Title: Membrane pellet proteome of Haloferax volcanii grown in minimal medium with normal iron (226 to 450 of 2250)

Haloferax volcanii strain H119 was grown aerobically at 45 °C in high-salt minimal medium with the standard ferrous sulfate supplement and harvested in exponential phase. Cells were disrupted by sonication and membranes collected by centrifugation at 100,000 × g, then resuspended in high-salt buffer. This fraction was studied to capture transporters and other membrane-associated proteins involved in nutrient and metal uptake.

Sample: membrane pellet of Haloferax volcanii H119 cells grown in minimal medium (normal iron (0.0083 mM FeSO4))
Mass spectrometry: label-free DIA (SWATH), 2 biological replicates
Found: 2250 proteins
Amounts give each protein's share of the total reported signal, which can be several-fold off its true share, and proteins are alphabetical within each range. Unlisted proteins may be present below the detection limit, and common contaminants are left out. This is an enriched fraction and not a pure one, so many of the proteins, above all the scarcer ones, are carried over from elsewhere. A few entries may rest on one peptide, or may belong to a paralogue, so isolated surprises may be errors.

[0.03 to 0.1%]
acetate--CoA ligase (ADP-forming (acdA)
adenylate kinase (adk1)
Low-salt glycan biosynthesis nucleotidyltransferase Agl11 (agl11)
Low-salt glycan biosynthesis protein Agl12 (agl12)
Probable low-salt glycan biosynthesis reductase Agl14 (agl14)
Low-salt glycan biosynthesis sulfotransferase Agl7 (agl7)
Glucosyl-dolichyl phosphate glucuronosyltransferase (aglG)
Hexuronic acid methyltransferase AglP (aglP)
adenosylhomocysteinase (ahcY)
aldehyde dehydrogenase (aldH2)
glycoside hydrolase domain protein (amyA2)
probable (argB)
probable (argC)
ornithine carbamoyltransferase (argF)
arginine--tRNA ligase (argS)
probable glutamate--argW ligase (argX)
pyridoxal phosphate-dependent aminotransferase (aspC1)
pyridoxal phosphate-dependent aminotransferase (aspC3)
A-type ATP synthase subunit D (atpD1)
ABC-type transport system periplasmic substrate-binding protein (probable substrate cobalamin (btuF)
probable pterin-4-alpha-carbinolamine dehydratase (cad)
carbamoyl-phosphate synthase (glutamine-hydrolyzing) large subunit (carB)
CRISPR-associated protein Cas7 (cas7)
cobalt-precorrin-4 C11-methyltransferase (cbiF)
cobalt-precorrin-6B C15-methyltransferase (decarboxylating (cbiT)
AAA-type ATPase (CDC48 subfamily (cdc48b)
arNOG05511 family protein (AAA-type ATPase core domain protein (cdc48d)
cytidine deaminase (cdd)
Tubulin-like protein CetZ1 (cetZ1)
Tubulin-like protein CetZ5 (cetZ5)
protein-glutamate methylesterase / protein-glutamine glutaminase CheB (cheB)
KaiC-type circadian clock protein CirA (cirA)
Citrate synthase (citZ)
ATP-dependent cobaltochelatase subunit CobN (cobN)
Diadenylate cyclase (dacZ)
2,3,4,5-tetrahydropyridine-2,6-dicarboxylate N-succinyltransferase (dapD)
deoxyhypusine synthase (dhs1)
ABC-type transport system periplasmic substrate-binding protein (probable substrate dipeptide/oligopeptide (dppA11)
ABC-type transport system periplasmic substrate-binding protein (probable substrate dipeptide/oligopeptide (dppA16)
ABC-type transport system periplasmic substrate-binding protein (probable substrate dipeptide/oligopeptide (dppA2)
ABC-type transport system periplasmic substrate-binding protein (probable substrate dipeptide/oligopeptide (dppA9)
ABC-type transport system permease protein (probable substrate dipeptide/oligopeptide (dppB2)
ABC-type transport system permease protein (probable substrate dipeptide/oligopeptide (dppC1)
ABC-type transport system ATP-binding protein (probable substrate dipeptide/oligopeptide (dppD1)
ABC-type transport system ATP-binding protein (probable substrate dipeptide/oligopeptide (dppD4)
ABC-type transport system ATP-binding protein (probable substrate dipeptide/oligopeptide (dppF1)
ABC-type transport system ATP-binding protein (probable substrate dipeptide/oligopeptide (dppF4)
dihydrolipoamide S-acyltransferase (dsa1)
2-amino-3,7-dideoxy-D-threo-hept-6-ulosonate synthase (fba2)
ferredoxin (2Fe-2S (fdx)
methylenetetrahydrofolate dehydrogenase / methenyltetrahydrofolate cyclohydrolase (folD)
Cell division protein FtsZ 1 (ftsZ1)
glyceraldehyde-3-phosphate dehydrogenase (NAD(P))phosphorylating (gap1)
glyceraldehyde-3-phosphate dehydrogenase (NAD (gap2)
aspartyl/glutamyl-tRNA(Asn/Gln) amidotransferase subunit A (gatA)
glutamyl-tRNA(Gln) amidotransferase subunit E (gatE)
glycine cleavage system protein H (gcvH)
glycerol-3-phosphate dehydrogenase subunit C (glpC1)
Glycerol kinase (glpK)
glutamate synthase (ferredoxin) large subunit (gltB)
D-gluconate dehydratase (gnaD)
6-phosphogluconate dehydrogenase, NAD(+)-dependent, decarboxylating (gndA)
GMP synthase (glutamine-hydrolyzing) subunit B (guaAb)
inosine-5'-monophosphate dehydrogenase (guaB1)
glutamate-1-semialdehyde 2,1-aminomutase (hemL)
coproheme decarboxylase HemQ (hemQ)
homoserine dehydrogenase (hom1)
Hsp20-type molecular chaperone (hsp20B)
HtpX-like protease (htpX1)
ATPase involved in flagella biogenesis (HVO_0017)
Uncharacterized protein (HVO_0028)
CBS domain protein (HVO_0055)
DUF296 family protein (HVO_0064)
peptidase M48 family protein (HVO_0162)
DUF7979 domain-containing protein (HVO_0192)
UPF0761 family protein (HVO_0237)
transport protein (probable substrate zinc/cadmium/cobalt) (HVO_0244)
DUF21/CBS domain protein (HVO_0250)
probable transmembrane glycoprotein / HTH domain protein (HVO_0306)
ACT domain protein (HVO_0357)
DUF5611 domain protein (HVO_0400)
Uncharacterized protein (HVO_0407)
arNOG04375 family protein (homolog to PilT-type ATPase) (HVO_0421)
histidine kinase (HVO_0570)
ACT domain protein (HVO_0600)
DUF3100 family protein (HVO_0685)
Helix-hairpin-helix domain-containing protein (HVO_0711)
rhomboid family protease (HVO_0727)
glyoxalase domain protein (HVO_0914)
DUF304 domain protein (HVO_0954)
Transporter (HVO_0958)
probable oxidoreductase (aldo-keto reductase family protein) (HVO_0960)
ABC-type transport system ATP-binding protein (HVO_1006)
DUF7847 domain-containing protein (HVO_1103)
HTH domain protein (HVO_1133)
GalE family epimerase/dehydratase (HVO_1172)
Lipoprotein (HVO_1176)
UspA domain protein (HVO_1198)
Lrp/AsnC family transcription regulator (HVO_1265)
FUN14 family protein (HVO_1345)
UPF0145 family protein (HVO_1377)
NUDIX family hydrolase (HVO_1391)
FAD-dependent oxidoreductase (homolog to geranylgeranyl reductase) (HVO_1396)
ABC-type transport system ATP-binding protein (HVO_1443)
beta-lactamase domain protein (HVO_1513)
DUF368 family protein (HVO_1532)
DUF293 domain protein (HVO_1577)
Dolichyl-phosphate hexose transferase HVO_1613 (HVO_1613)
LctP family transport protein (HVO_1696)
Uncharacterized protein (HVO_1708)
Uncharacterized protein (HVO_1749)
DASS family transport protein (HVO_1920)
PRC domain protein (HVO_1964)
GalE family epimerase/dehydratase (HVO_2040)
CARDB domain-containing protein (HVO_2080)
pectin lyase domain protein (HVO_2081)
phosphotransferase system component IIB (HVO_2104)
ABC-type transport system ATP-binding protein (HVO_2163)
GIY-YIG domain-containing protein (HVO_2255)
Amphi-Trp domain-containing protein (HVO_2325)
small CPxCG-related zinc finger protein (HVO_2400)
NikR family transcription regulator (HVO_2409)
GNAT family acetyltransferase (HVO_2425)
probable oxidoreductase (aldo-keto reductase family protein) (HVO_2448)
DUF21/CBS domain protein (HVO_2521)
UPF0761 family protein (HVO_2571)
Uncharacterized protein (HVO_2634)
pyridoxal phosphate-dependent aminotransferase (HVO_2661)
DUF1628 domain protein (HVO_2704)
eIF-2B domain protein (HVO_2706)
Uncharacterized protein (HVO_2796)
DUF4013 family protein (HVO_2881)
DUF21/CBS domain protein (HVO_A0049)
ABC-type transport system permease protein (HVO_A0176)
Uncharacterized protein (HVO_A0350)
SHOCT domain-containing protein (HVO_A0406)
DASS family transport protein (HVO_A0451)
UspA domain protein (HVO_A0496)
homolog to mandelate racemase / homolog to muconate lactonizing enzyme (HVO_B0087)
PQQ repeat protein (HVO_B0138)
LppX domain protein (HVO_B0194)
probable oxidoreductase (aldo-keto reductase family protein) (HVO_B0376)
bifunctional short chain isoprenyl diphosphate synthase (idsA1)
acetolactate synthase large subunit (ilvB1)
dihydroxy-acid dehydratase (ilvD)
acetolactate synthase small subunit (ilvN)
Inorganic pyrophosphatase (ipp)
siderophore biosynthesis protein IucC (iucC)
catalase-peroxidase (katG)
2-dehydro-3-deoxygluconokinase/2-dehydro-3-deoxygalactonokinase (kdgK1)
oxoglutarate--ferredoxin oxidoreductase alpha subunit (korA)
2-isopropylmalate synthase / (R)-citramalate synthase (leuA1)
3-isopropylmalate dehydratase large subunit (leuC)
ATP-dependent protease Lon (lon)
RNA-binding protein Lsm (lsm)
methionine aminopeptidase (map)
probable demethylmenaquinone methyltransferase (menG)
methionine--tRNA ligase (metS)
methylglyoxal synthase (mgsA)
Mrp-type sodium/proton antiporter system subunit E (mrpE)
Phosphomevalonate decarboxylase (mvaD)
probable NADH dehydrogenase (ndh1)
probable NhaC-type sodium/proton antiporter (nhaC5)
probable sulfite/nitrite reductase (ferredoxin (nirA1)
F420H2:NADP oxidoreductase (npdG)
ribonucleoside-diphosphate reductase, adenosylcobalamin-dependent (nrdJ)
NADH dehydrogenase-like complex subunit L (nuoL)
2-oxo-3-methylvalerate dehydrogenase E1 component beta subunit (oadhB1)
origin-associated GTP-binding protein OapA (oapA)
pyridoxal 5'-phosphate synthase subunit PdxS (pdxS)
aminopeptidase (homolog to leucyl aminopeptidase / aminopeptidase T (pepB3)
protein deglycase PfpI (pfpI)
phosphoglycerate kinase (pgk)
prephenate dehydratase (pheA)
ABC-type transport system ATP-binding protein (probable substrate phosphate/phosphonate (phnC1)
PhoU domain protein (phoU3)
PhzF family protein (phzF1)
pilin PilA (pilA6)
phosphohexomutase (phosphoglucomutase / phosphomannomutase (pmm2)
pyrroline-5-carboxylate reductase (proC)
SCO1/SenC/PrrC family protein (prrC)
Proteasome subunit beta (psmB)
ABC-type transport system ATP-binding protein (probable substrate phosphate (pstB1)
ABC-type transport system periplasmic substrate-binding protein (probable substrate phosphate (pstS2)
phosphoribosylamine--glycine ligase (purD)
phosphoribosylglycinamide formyltransferase / phosphoribosylaminoimidazolecarboxamide formyltransferase (purNH)
formyltetrahydrofolate deformylase (purU)
pyruvate kinase (pykA)
CTP synthase (pyrG)
DNA repair and recombination protein RadA (radA)
6,7-dimethyl-8-ribityllumazine synthase (ribH)
replication protein A (rpa3)
50S ribosomal protein L20e (rpl20e)
50S ribosomal protein L42e (rpl42e)
DNA-directed RNA polymerase subunit A' (rpoA1)
DNA-directed RNA polymerase subunit A'' (rpoA2)
DNA-directed RNA polymerase subunit B' (rpoB1)
DNA-directed RNA polymerase subunit D (rpoD)
succinate dehydrogenase subunit D (sdhD)
signal peptidase I (sec11b)
serine--tRNA ligase (serS)
ABC-type transport system periplasmic substrate-binding protein (probable substrate nitrate/sulfonate/bicarbonate (ssuA)
Cysteine desulfurase (sufS)
TATA-box-binding protein 2 (tbp2)
Transcription initiation factor IIB 2 (tfb2)
transcription initiation factor TFE alpha subunit (tfeA)
transcription regulator ThiR (thiR)
threonine--tRNA ligase (thrS)
translation initiation factor aIF-1 (SUI1 protein, bacterial-type IF3 (tif1a)
translation initiation factor aIF-2 alpha subunit (tif2a)
tryptophanase (tnaA)
triosephosphate isomerase (tpiA1)
TrkA domain protein (trkA2)
oxidoreductase (homolog to thioredoxin-disulfide reductase (trxB2)
ABC-type transport system periplasmic substrate-binding protein (probable substrate sugar (tsgA12)
Putative ABC transporter glucose-binding protein TsgA13 (tsgA13)
ABC-type transport system periplasmic substrate-binding protein (probable substrate sugar (tsgA3)
ABC-type transport system periplasmic substrate-binding protein (probable substrate sugar (tsgA5)
ABC-type transport system periplasmic substrate-binding protein (probable substrate sugar (tsgA9)
ABC-type transport system ATP-binding protein (probable substrate sugar (tsgD1)
rhodanese domain protein (tssA2)
uridine phosphorylase (udp2)
ABC-type transport system periplasmic substrate-binding protein (probable substrate glycerol-3-phosphate (ugpB)
Volactin (volA)
probable M28 family peptidase (homolog to aminopeptidase YwaD (ywaD1)